## Bos taurus LOC515358 (Malignant T-cell-amplified sequence)

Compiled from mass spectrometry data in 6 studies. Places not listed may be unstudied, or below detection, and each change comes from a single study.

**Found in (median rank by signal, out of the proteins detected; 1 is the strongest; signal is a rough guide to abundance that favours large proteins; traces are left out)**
- submandibular gland	no. 1000 of 3100 (1 study)
- anterior pituitary	no. 1500 of 3800 (1 study)
- rumen epithelium	no. 1400 of 3000 (1 study)
- arcuate nucleus	no. 2400 of 4300 (1 study)
- kidney	no. 3300 of 5200 (1 study)

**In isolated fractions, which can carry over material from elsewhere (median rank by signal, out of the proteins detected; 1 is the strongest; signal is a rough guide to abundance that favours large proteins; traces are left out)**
- oviduct, decellularized extracellular matrix	no. 680 of 2500 (1 study)